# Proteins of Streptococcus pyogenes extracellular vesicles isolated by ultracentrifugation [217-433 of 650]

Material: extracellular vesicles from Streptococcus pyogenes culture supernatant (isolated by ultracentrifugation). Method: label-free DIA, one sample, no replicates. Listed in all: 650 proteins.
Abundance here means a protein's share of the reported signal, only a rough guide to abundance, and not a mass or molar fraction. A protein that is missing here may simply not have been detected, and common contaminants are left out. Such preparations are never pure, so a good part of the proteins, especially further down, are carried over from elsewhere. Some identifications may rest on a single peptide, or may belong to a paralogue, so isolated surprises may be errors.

217. SPy_1731 (Chemotaxis protein) | 390 ppm
218. accC (Biotin carboxylase) | 390 ppm
219. rex (Redox-sensing transcriptional repressor Rex) | 390 ppm
220. SPy_2107 (Oxidoreductase) | 380 ppm
221. divIB (Cell division protein DivIB) | 370 ppm
222. khpB (RNA-binding protein KhpB) | 370 ppm
223. SPy_1874 (Glycoprotein endopeptidase) | 370 ppm
224. SPy_0319 (Lipoprotein) | 370 ppm
225. murM (Peptidoglycan branched peptide synthesis protein, serine/alanine adding enzyme) | 370 ppm
226. SPy_0807 (Sulfatase N-terminal domain-containing protein) | 370 ppm
227. mnmA (tRNA-specific 2-thiouridylase MnmA) | 370 ppm
228. sdhB (L-serine deaminase) | 360 ppm
229. dyr (dihydrofolate reductase) | 360 ppm
230. SPy_0816 (Iron-sulfur cofactor synthesis protein) | 360 ppm
231. prtS (C5a peptidase) | 350 ppm
232. SPy_1225 (Sugar ABC transporter (Permease protein)) | 350 ppm
233. glyS (Glycine--tRNA ligase beta subunit) | 350 ppm
234. srtF (Lantibiotic transport ATP-binding protein SrtF) | 350 ppm
235. SPy_1343 (UPF0371 protein SPy_1343/M5005_Spy1095) | 340 ppm
236. SPy_1259 (Transcriptional regulator) | 340 ppm
237. SPy_1124 (CYTH domain-containing protein) | 340 ppm
238. pepDA (Probable dipeptidase A) | 340 ppm
239. rnc (Ribonuclease 3) | 330 ppm
240. mnmG (tRNA uridine 5-carboxymethylaminomethyl modification enzyme MnmG) | 330 ppm
241. ftsE (Cell division ATP-binding protein FtsE) | 330 ppm
242. SPy_1286 (ABC transporter (ATP-binding protein)) | 330 ppm
243. divIVAS (Cell-division initiation protein (Septum placement)) | 320 ppm
244. SPy_1938 (tRNA/rRNA methyltransferase) | 320 ppm
245. SPy_0794 (Glycosyl transferase) | 320 ppm
246. rpoE (Probable DNA-directed RNA polymerase subunit delta) | 310 ppm
247. vicK (histidine kinase) | 310 ppm
248. mscL (Large-conductance mechanosensitive channel) | 300 ppm
249. SPy_0276 (Amino acid ABC transporter (ATP-binding protein)) | 300 ppm
250. era (GTPase Era) | 300 ppm
251. apt (Adenine phosphoribosyltransferase) | 300 ppm
252. SPy_0430 (Uncharacterized protein) | 300 ppm
253. SPy_0827 (Pseudouridine synthase) | 290 ppm
254. SPy_1755 (Transcriptional regulator (MarR family)) | 290 ppm
255. uvrA (UvrABC system protein A) | 290 ppm
256. cpsFP (dTDP-4-keto-6-deoxyglucose-3,5-epimerase) | 290 ppm
257. adhA (Alcohol dehydrogenase) | 290 ppm
258. rpmG3 (Large ribosomal subunit protein bL33C) | 290 ppm
259. murD (UDP-N-acetylmuramoylalanine--D-glutamate ligase) | 280 ppm
260. SPy_0127 (Signal peptidase I) | 280 ppm
261. SPy_1121 (Cysteine desulfurase) | 280 ppm
262. SPy_1206 (ABC transporter (ATP-binding protein)) | 280 ppm
263. accD (Acetyl-coenzyme A carboxylase carboxyl transferase subunit beta) | 270 ppm
264. dltC (D-alanyl carrier protein) | 270 ppm
265. pbp2A (peptidoglycan glycosyltransferase) | 270 ppm
266. pbp1b (peptidoglycan glycosyltransferase) | 270 ppm
267. tmk (Thymidylate kinase) | 270 ppm
268. vicR (Transcriptional regulatory protein WalR) | 270 ppm
269. SPy_0575 (Phosphate ABC transporter substrate-binding protein) | 270 ppm
270. SPy_2154 (DUF2179 domain-containing protein) | 270 ppm
271. SPy_1566 (pre-crRNA processing endonuclease) | 270 ppm
272. rgpAc (DUF1972 domain-containing protein) | 260 ppm
273. rsmA (Ribosomal RNA small subunit methyltransferase A) | 260 ppm
274. SPy_1434 (Heavy metal-transporting ATPase) | 260 ppm
275. SPy_1640 (Oxidoreductase) | 260 ppm
276. SPy_1673 (ABC transporter permease) | 260 ppm
277. ruvA (Holliday junction branch migration complex subunit RuvA) | 260 ppm
278. rsmG (Ribosomal RNA small subunit methyltransferase G) | 260 ppm
279. SPy_0500 (Helicase HerA-like C-terminal domain-containing protein) | 260 ppm
280. SPy_0144 (DNA-binding protein) | 260 ppm
281. SPy_0437 (Uncharacterized protein) | 260 ppm
282. SPy_1491 (DUF2140 family protein) | 250 ppm
283. rplC (Large ribosomal subunit protein uL3) | 250 ppm
284. fabZ (3-hydroxyacyl-[acyl-carrier-protein] dehydratase FabZ) | 250 ppm
285. atpC (ATP synthase epsilon chain) | 250 ppm
286. SPy_1766 (Phosphoglycerate mutase) | 240 ppm
287. hasC2 (UTP--glucose-1-phosphate uridylyltransferase 2) | 240 ppm
288. proA (Gamma-glutamyl phosphate reductase) | 240 ppm
289. SPy_1820 (Gls24 family general stress protein) | 240 ppm
290. folP (Dihydropteroate synthase) | 230 ppm
291. prfC (Peptide chain release factor 3) | 220 ppm
292. prfA (Peptide chain release factor 1) | 220 ppm
293. SPy_1193 (PnkB-like serine/threonine kinase protein) | 220 ppm
294. SPy_1783 (ABC transporter (Permease)) | 220 ppm
295. SPy_0560 (ATP-grasp domain-containing protein) | 220 ppm
296. SPy_1827 (Divalent cation transport protein) | 210 ppm
297. phoU (Phosphate-specific transport system accessory protein PhoU) | 210 ppm
298. SPy_0925 (Oxidoreductase) | 210 ppm
299. SPy_1828 (Integral membrane protein) | 210 ppm
300. purB (Adenylosuccinate lyase) | 210 ppm
301. SPy_0444 (Nudix hydrolase domain-containing protein) | 210 ppm
302. pyrR (Bifunctional protein PyrR) | 210 ppm
303. SPy_1011 (Permease) | 210 ppm
304. thyA (Thymidylate synthase) | 210 ppm
305. murC (UDP-N-acetylmuramate--L-alanine ligase) | 200 ppm
306. SPy_0729 (DUF1694 domain-containing protein) | 200 ppm
307. prfB (Peptide chain release factor 2) | 200 ppm
308. SPy_1410 (1-acylglycerol-3-phosphate O-acyltransferase) | 200 ppm
309. SPy_0210 (Transglutaminase-like domain-containing protein) | 200 ppm
310. bcaT (Branched-chain-amino-acid aminotransferase) | 200 ppm
311. mvaK1 (Mevalonate kinase) | 200 ppm
312. murB (UDP-N-acetylenolpyruvoylglucosamine reductase) | 200 ppm
313. SPy_0446 (Foldase) | 190 ppm
314. SPy_2209 (DUF2179 domain-containing protein) | 190 ppm
315. sdhA (L-serine dehydratase) | 190 ppm
316. SPy_1457 (Structural protein-phage associated) | 190 ppm
317. clpC (Endopeptidase Clp ATP-binding chain C) | 190 ppm
318. pth (Peptidyl-tRNA hydrolase) | 190 ppm
319. ftsK (DNA translocase FtsK) | 190 ppm
320. glyA (Serine hydroxymethyltransferase) | 190 ppm
321. mvaS.1 (3-hydroxy-3-methylglutaryl coenzyme A reductase) | 180 ppm
322. citF (Citrate lyase alpha chain) | 180 ppm
323. metG (Methionine--tRNA ligase) | 180 ppm
324. SPy_0652 (Nucleotide-binding protein SPy_0652/M5005_Spy0539) | 180 ppm
325. metN (Methionine import ATP-binding protein MetN) | 180 ppm
326. SPy_0390 (Polysaccharide biosynthesis protein C-terminal domain-containing protein) | 180 ppm
327. SPy_0364 (CBS domain-containing protein) | 180 ppm
328. rnr (Ribonuclease R) | 170 ppm
329. lgt (Phosphatidylglycerol--prolipoprotein diacylglyceryl transferase) | 170 ppm
330. SPy_1019 (ABC transporter (ATP-binding protein)) | 170 ppm
331. aroB (3-dehydroquinate synthase) | 170 ppm
332. pepX (Xaa-Pro dipeptidyl-peptidase) | 170 ppm
333. SPy_0567 (Hydrolase) | 170 ppm
334. dppE (ATPase protein) | 170 ppm
335. nusG (Transcription termination/antitermination protein NusG) | 170 ppm
336. clpL (ATP-dependent Clp proteinase (ATP-binding subunit)) | 170 ppm
337. SPy_0837 (ABC transporter (ATP-binding protein)) | 170 ppm
338. msmK (Multiple sugar-binding ABC transport system (ATP-binding protein)) | 170 ppm
339. pflC (Pyruvate formate-lyase-activating enzyme) | 170 ppm
340. licT (Transcription antiterminator) | 160 ppm
341. polA (DNA polymerase I) | 160 ppm
342. SPy_0356 (rRNA methylase) | 160 ppm
343. SPy_0189 (Phosphoadenosine phosphosulphate reductase domain-containing protein) | 160 ppm
344. murT (Lipid II isoglutaminyl synthase (glutamine-hydrolyzing) subunit MurT) | 160 ppm
345. gyrB (DNA gyrase subunit B) | 150 ppm
346. SPy_0818 (Capsule synthesis protein CapA domain-containing protein) | 150 ppm
347. clpX (ATP-dependent Clp protease ATP-binding subunit ClpX) | 150 ppm
348. coaA (Pantothenate kinase) | 150 ppm
349. SPy_1366 (PrsW family intramembrane metalloprotease) | 150 ppm
350. SPy_0591 (Protease) | 150 ppm
351. pepQ (XAA-PRO dipeptidase X-PRO dipeptidase) | 150 ppm
352. SPy_1779 (alanine transaminase) | 150 ppm
353. hflX (GTPase HflX) | 150 ppm
354. lacR.1 (Lactose phosphotransferase system repressor protein) | 150 ppm
355. SPy_0129 (Sortase B) | 150 ppm
356. rimM (Ribosome maturation factor RimM) | 140 ppm
357. SPy_0374 (Phosphatidic acid phosphatase type 2/haloperoxidase domain-containing protein) | 140 ppm
358. SPy_1617 (Xaa-Pro dipeptidase) | 140 ppm
359. SPy_1016 (ABC transporter substrate-binding protein) | 140 ppm
360. SPy_2174 (Putative adhesin domain-containing protein) | 140 ppm
361. tal (Probable transaldolase) | 140 ppm
362. birA (Bifunctional ligase/repressor BirA) | 140 ppm
363. atoB (acetyl-CoA C-acetyltransferase) | 140 ppm
364. pstC (Phosphate transport system permease protein PstA) | 140 ppm
365. SPy_0397 (UPF0298 protein SPy_0397/M5005_Spy0329) | 140 ppm
366. deaD (DEAD-box ATP-dependent RNA helicase CshA) | 130 ppm
367. SPy_0305 (Lipase) | 130 ppm
368. SPy_0260 (Deoxyribonuclease) | 130 ppm
369. SPy_1113 (Class B acid phosphatase) | 130 ppm
370. SPy_1866 (Uncharacterized protein) | 130 ppm
371. SPy_1795 (High-affinity heme uptake system protein IsdE) | 130 ppm
372. SPy_0450 (Manganese transport regulator) | 130 ppm
373. SPy_0948 (Conserved hypothetical protein CHP02391 domain-containing protein) | 130 ppm
374. SPy_0266 (DNA recombination protein RmuC) | 130 ppm
375. SPy_1346 (Uncharacterized RNA methyltransferase SPy_1346/M5005_Spy1098) | 120 ppm
376. rgpFc (Alpha-L-Rha alpha-1,3-L-rhamnosyltransferase) | 120 ppm
377. SPy_2184 (Cyclic-di-AMP phosphodiesterase) | 120 ppm
378. tmcAL (tRNA(Met) cytidine acetate ligase) | 120 ppm
379. shr (Streptococcal hemoprotein receptor) | 120 ppm
380. murG (UDP-N-acetylglucosamine--N-acetylmuramyl-(pentapeptide) pyrophosphoryl-undecaprenol N-acetylglucosamine transferase) | 120 ppm
381. rlmN (Probable dual-specificity RNA methyltransferase RlmN) | 120 ppm
382. mutL (DNA mismatch repair protein MutL) | 120 ppm
383. SPy_1232 (Methyltransferase small domain-containing protein) | 120 ppm
384. obg (GTPase Obg) | 120 ppm
385. phr (Deoxyribodipyrimidine photolyase) | 120 ppm
386. SPy_1492 (SGNH hydrolase-type esterase domain-containing protein) | 120 ppm
387. SPy_0640 (Beta-phosphoglucomutase) | 110 ppm
388. mreA (Riboflavin biosynthesis protein) | 110 ppm
389. udp (Uridine phosphorylase) | 110 ppm
390. sstT (Serine/threonine transporter SstT) | 110 ppm
391. mraY (Phospho-N-acetylmuramoyl-pentapeptide-transferase) | 110 ppm
392. nagB (Glucosamine-6-phosphate deaminase) | 110 ppm
393. SPy_0873 (RelA/SpoT domain-containing protein) | 110 ppm
394. psr (Regulatory protein MsrR) | 110 ppm
395. SPy_0334 (DUF177 domain-containing protein) | 110 ppm
396. polC (DNA polymerase III PolC-type) | 110 ppm
397. nagA (N-acetylglucosamine-6-phosphate deacetylase) | 110 ppm
398. pbpX (Penicillin binding protein 2X) | 110 ppm
399. luxS (S-ribosylhomocysteine lyase) | 110 ppm
400. SPy_0744 (ABC transporter (ATP-binding protein)) | 100 ppm
401. SPy_1728 (ABC transporter (Permease)) | 100 ppm
402. SPy_1784 (ABC transporter (ATP-binding protein)) | 100 ppm
403. gldA (Glycerol dehydrogenase) | 100 ppm
404. SPy_0326 (RCK N-terminal domain-containing protein) | 100 ppm
405. adcC (ABC transporter (ATP-binding protein)) | 100 ppm
406. SPy_0875 (histidine kinase) | 100 ppm
407. SPy_1764 (N-acetyl-muramidase) | 99 ppm
408. thiI (Probable tRNA sulfurtransferase) | 98 ppm
409. SPy_1012 (TPR-repeat-containing protein) | 98 ppm
410. SPy_1861 (Repressor-phage associated) | 98 ppm
411. SPy_1600 (Hyaluronidase) | 98 ppm
412. recX (Regulatory protein RecX) | 98 ppm
413. SPy_1117 (Permease) | 98 ppm
414. rgpBc (Rhamnosyltransferase-possibly involved in cell wall localization and side chain formation of rhamnose-glucose polysaccharide) | 98 ppm
415. SPy_0362 (dITP/XTP pyrophosphatase) | 97 ppm
416. murE (UDP-N-acetylmuramoyl-L-alanyl-D-glutamate--L-lysine ligase) | 96 ppm
417. rsmH (Ribosomal RNA small subunit methyltransferase H) | 96 ppm
418. dnaE (DNA polymerase III subunit alpha) | 95 ppm
419. mipB (Transaldolase-like protein) | 95 ppm
420. truB (tRNA pseudouridine synthase B) | 95 ppm
421. SPy_0604 (Transcobalamin-like C-terminal domain-containing protein) | 93 ppm
422. dppB (Transmembrane transport protein) | 93 ppm
423. htpX (Protease HtpX homolog) | 91 ppm
424. holB (Replicative DNA helicase) | 91 ppm
425. mvaD (diphosphomevalonate decarboxylase) | 91 ppm
426. aroA (3-phosphoshikimate 1-carboxyvinyltransferase) | 91 ppm
427. trmB (tRNA (guanine-N(7)-)-methyltransferase) | 91 ppm
428. fni (Isopentenyl-diphosphate delta-isomerase) | 91 ppm
429. oppD (Oligopeptidepermease (ATP-binding protein)) | 90 ppm
430. SPy_1571 (Cytoplasmic protein) | 89 ppm
431. adcA (Zinc-binding protein AdcA) | 88 ppm
432. trmR (tRNA 5-hydroxyuridine methyltransferase) | 88 ppm
433. pyrC (Dihydroorotase) | 88 ppm